**OPG137 – Protein OPG137 in Vaccinia virus**

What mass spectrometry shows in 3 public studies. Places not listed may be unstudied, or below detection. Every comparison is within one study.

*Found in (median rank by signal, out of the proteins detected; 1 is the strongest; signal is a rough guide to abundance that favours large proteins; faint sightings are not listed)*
HFFF-TERT fibroblasts (Homo sapiens with Vaccinia virus) — #340 of 7200 (1 study)

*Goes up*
human HFFF-TERT fibroblasts; vaccinia virus 12 h vs 18 h mock: 16-fold (n=3)
human HFFF-TERT fibroblasts; vaccinia virus 18 h vs 18 h mock: 31-fold (n=3)
human HFFF-TERT telomerase-immortalised foreskin fibroblasts; MVA infection (4 h) vs mock-infected: 3.8-fold (n=2)
human HFFF-TERT telomerase-immortalised foreskin fibroblasts; MVA infection (8 h) vs mock-infected: 11-fold (n=2)
human HFFF-TERT telomerase-immortalised foreskin fibroblasts; MVA infection (12 h) vs mock-infected: 18-fold (n=2)
human HFFF-TERT telomerase-immortalised foreskin fibroblasts; MVA infection (18 h) vs mock-infected: 19-fold (n=2)
human HFFF-TERT telomerase-immortalised foreskin fibroblasts; MVA infection with cytosine arabinoside (18 h) vs mock-infected: 4-fold (n=2)
human PANC-1 pancreatic carcinoma cells; vvDD-IL15 vaccinia virus infection vs mock: 4.4-fold (n=4)
human PANC-1 pancreatic carcinoma cells; vvDD-IL2 vaccinia virus infection vs mock: 4.1-fold (n=4)
PMA-differentiated human THP-1 macrophages; MVA infection (4 h) vs mock-infected (4 h): 19-fold (n=2)
PMA-differentiated human THP-1 macrophages; MVA infection (12 h) vs mock-infected (12 h): 190-fold (n=2)
PMA-differentiated human THP-1 macrophages; MVA infection with cytosine arabinoside (12 h) vs mock-infected (12 h): 40-fold (n=2)

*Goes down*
human HFFF-TERT fibroblasts; MG132 (from 2 h after infection) vs no MG132, in vaccinia virus infection at 12 h: 6.5-fold (n=3)

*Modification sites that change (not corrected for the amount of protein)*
S104 phosphorylation (Q80HV8): human PANC-1 pancreatic carcinoma cells; vvDD-IL2 vaccinia virus infection vs mock: 3-fold higher (n=4)
S119 phosphorylation (Q80HV8): human PANC-1 pancreatic carcinoma cells; vvDD-IL2 vaccinia virus infection vs mock: 2.3-fold higher (n=4)
S134 phosphorylation (Q80HV8): human PANC-1 pancreatic carcinoma cells; vvDD-IL2 vaccinia virus infection vs mock: 6.3-fold higher (n=4)
S141 phosphorylation (Q80HV8): human PANC-1 pancreatic carcinoma cells; vvDD-IL2 vaccinia virus infection vs mock: 4.5-fold higher (n=4)
S167 phosphorylation (Q80HV8): human PANC-1 pancreatic carcinoma cells; vvDD-IL2 vaccinia virus infection vs mock: 6.4-fold higher (n=4)
S171 phosphorylation (Q80HV8): human PANC-1 pancreatic carcinoma cells; vvDD-IL2 vaccinia virus infection vs mock: 3.6-fold higher (n=4)
S172 phosphorylation (Q80HV8): human PANC-1 pancreatic carcinoma cells; vvDD-IL2 vaccinia virus infection vs mock: 6.8-fold higher (n=4)
S18 phosphorylation (Q80HV8): human PANC-1 pancreatic carcinoma cells; vvDD-IL2 vaccinia virus infection vs mock: 2-fold higher (n=4)
T139 phosphorylation (Q80HV8): human PANC-1 pancreatic carcinoma cells; vvDD-IL2 vaccinia virus infection vs mock: 2.3-fold higher (n=4)
T169 phosphorylation (Q80HV8): human PANC-1 pancreatic carcinoma cells; vvDD-IL2 vaccinia virus infection vs mock: 8.4-fold higher (n=4)